**RFTN2 Raftlin-2 in Homo sapiens**

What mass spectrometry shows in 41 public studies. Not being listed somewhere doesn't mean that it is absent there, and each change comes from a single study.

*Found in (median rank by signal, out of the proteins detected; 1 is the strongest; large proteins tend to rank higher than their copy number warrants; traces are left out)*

- white matter | #2100 of 6900 (1 study)
- cortical organoids | #2100 of 4800 (1 study)
- cerebral cortex | #2500 of 6200 (2 studies, 1900 to 3200)
- cerebellum | #2100 of 3700 (3 studies, 1600 to 2600)
- olfactory bulb | #2000 of 3300 (1 study)
- hippocampus | #2400 of 4700 (2 studies)
- brain | #2500 of 5100 (3 studies, 2200 to 2900)
- high-grade glioma | #2400 of 4600 (1 study)
- prefrontal cortex | #3500 of 8500 (1 study)
- perirhinal cortex | #2600 of 4900 (1 study)
- frontal cortex | #2500 of 4100 (1 study)
- entorhinal cortex | #2700 of 4800 (1 study)
- temporal cortex | #2900 of 4800 (2 studies, 2800 to 2900)
- CA1 region of hippocampus | #3000 of 5300 (1 study)
- brainstem | #2600 of 4000 (1 study)
- LGG275 astrocytoma cells | #3200 of 5300 (1 study)
- lentoid bodies | #4300 of 8700 (1 study)
- dentate gyrus | #3300 of 4900 (1 study)
- midbrain organoids | #3700 of 6300 (1 study)
- articular chondrocytes | #4300 of 7200 (1 study)
- hippocampal graft (Homo sapiens with Mus musculus) | #4700 of 7600 (1 study)
- synovial membrane | #4800 of 7000 (1 study)
- MEL202 R625G-DEG cells | #5200 of 7900 (1 study)
- iPSC-derived neuronal cells | #5100 of 7600 (1 study)
- iPSC-derived neural cells | #5600 of 8300 (1 study)

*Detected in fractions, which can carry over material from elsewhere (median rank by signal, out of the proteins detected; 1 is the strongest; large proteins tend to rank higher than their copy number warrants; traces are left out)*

- spinal cord, synaptoneurosomes | #750 of 5500 (1 study)
- brain white matter, myelin | #870 of 4600 (1 study)
- white matter, extracellular vesicles | #1000 of 3500 (1 study)
- iPSC-derived astrocytes, extracellular vesicles | #1100 of 3600 (1 study)

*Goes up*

- osteogenic induction for 14 days vs growth medium (day 0), mock control cells [human ASC/TERT1 adipose-derived mesenchymal stem cells carrying an empty vector]: 3.3x (n=3)
- osteogenic induction for 14 days vs growth medium (day 0), control shRNA cells [human ASC/TERT1 adipose-derived mesenchymal stem cells carrying a control shRNA vector]: 3x (n=3)
- cortical organoids (IDMA medium) vs undifferentiated iPSCs [10-week cortical organoids differentiated from human induced pluripotent stem cells vs human induced pluripotent stem cells (UCLiOO017-A-1 line)]: quantified only in IDMA organoid (n=3)
- 14 days of differentiation (PBS) vs undifferentiated [human neural stem cells differentiated in culture for 14 days vs human neural stem cells in culture]: 1.9x (n=3)
- embryoid body differentiation vs undifferentiated stem cells [embryoid bodies differentiated from human H9 embryonic stem cells vs human H9 embryonic stem cells]: 1.5x (n=3)
- cerebral amyloid angiopathy vs non-demented controls (Braak 0-3) [frontal cortex tissue homogenates from human donors]: 1.6x (n=5)
- Inflachromene (5 days) vs untreated [proliferative early-passage human IMR90 lung fibroblasts]: quantified only in Inflachromene (n=3)
- serum starvation (0.01% FBS, 1 day) vs complete medium [proliferative early-passage human IMR90 lung fibroblasts]: quantified only in Starvation (n=3)
- day 2 vs day 0 of neuronal differentiation [H9 human embryonic stem cells differentiating into induced neurons by NGN2 induction]: 2.9x (n=2)
- day 4 vs day 0 of neuronal differentiation [H9 human embryonic stem cells differentiating into induced neurons by NGN2 induction]: 7.1x (n=2)
- day 6 vs day 0 of neuronal differentiation [H9 human embryonic stem cells differentiating into induced neurons by NGN2 induction]: 9.9x (n=2)
- day 8 vs day 0 of neuronal differentiation [H9 human embryonic stem cells differentiating into induced neurons by NGN2 induction]: 9.1x (n=2); this study has 2 more such comparisons
- day 3 vs day 0 of neuronal induction, 2D culture [human ReNcell neural stem cells differentiated into neurons]: 5.7x (n=2)
- day 8 vs day 0 of neuronal induction, 2D culture [human ReNcell neural stem cells differentiated into neurons]: 7.8x (n=2)
- day 18 vs day 0 of neuronal induction, 2D culture [human ReNcell neural stem cells differentiated into neurons]: 5.5x (n=2)
- day 3 vs day 0 of neuronal induction, 3D culture [human ReNcell neural stem cells differentiated into neurons]: 3.1x (n=2); this study has 2 more such comparisons

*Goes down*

- adrenocortical tumour vs normal adrenal tissue [adrenal gland tissue from children]: 1.9x (n=32)
- iPSC 201B7 vs parental dermal fibroblasts [human induced pluripotent stem cells 201B7 vs human dermal fibroblasts HDF1388 in culture]: quantified only in Fibroblasts (n=3)
- TNFα and IL-1β stimulation (14 days) vs unstimulated [small extracellular vesicles from the supernatant of human iPSC-derived astrocytes]: 2x (n=5)
- 10 µM TBBPS vs DMSO (8 days) [in vitro differentiated human SGBS adipocytes]: 1.7x (n=4)
- 10 µM TCBPA vs DMSO (8 days) [in vitro differentiated human SGBS adipocytes]: 1.7x (n=4)
- 10 µM TCBPS vs DMSO (8 days) [in vitro differentiated human SGBS adipocytes]: 1.8x (n=4)

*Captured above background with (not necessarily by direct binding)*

- endocytosed biotinylated capture vs control capture, hypoxia [streptavidin pull-downs from patient-derived glioblastoma culture U3047MG]: quantified only in Endocytosed hypoxia (n=3)

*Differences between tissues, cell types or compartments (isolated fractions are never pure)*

- density fraction 7 (mitochondria-enriched EVs) vs fraction 4 (endo-lysosomal-enriched EVs) [extracellular vesicles isolated by density gradient from postmortem brain tissue of individuals with Alzheimer's disease]: 3.3x lower (n=8)
- density fraction 8 vs fraction 1 [extracellular vesicles isolated by density gradient from postmortem brain tissue of individuals with Alzheimer's disease]: 2.5x lower (n=5)
- CD44-negative GLAST-negative oligodendrocyte-like cells vs CD44-positive GLAST-positive astrocyte-like cells [sorted cells of the IDH1-mutant astrocytoma-derived line LGG275 after growth factor withdrawal]: 1.7x higher (n=3)

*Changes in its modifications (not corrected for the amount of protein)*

- S453 phosphorylation (Q52LD8): 10% serum (10 min) vs untreated [human cardiac myocytes (HCM) in culture]: 51x lower (n=4)